== NADH dehydrogenase [ubiquinone] 1 alpha subcomplex subunit 3 (A0AAF6YRD4) in Bos taurus ==

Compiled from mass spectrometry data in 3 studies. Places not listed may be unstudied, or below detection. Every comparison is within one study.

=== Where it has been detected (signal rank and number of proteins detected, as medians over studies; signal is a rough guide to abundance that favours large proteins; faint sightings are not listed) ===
blastocyst — no. 1500 of 2300 (1 study)
rumen epithelium — no. 2000 of 3000 (1 study)
kidney — no. 2900 of 5200 (1 study)